Title: 5572929 – Uncharacterized protein, Aedes aegypti

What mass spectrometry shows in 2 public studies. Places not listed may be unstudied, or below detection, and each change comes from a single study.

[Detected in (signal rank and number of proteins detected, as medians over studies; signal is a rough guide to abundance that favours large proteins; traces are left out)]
testis (Aedes aegypti with Wolbachia pipientis): rank 850 of 2400 (1 study)
midgut: rank 1900 of 2900 (1 study)

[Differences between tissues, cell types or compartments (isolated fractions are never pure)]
early embryo vs testis, in Aedes aegypti: 9x lower (n=3)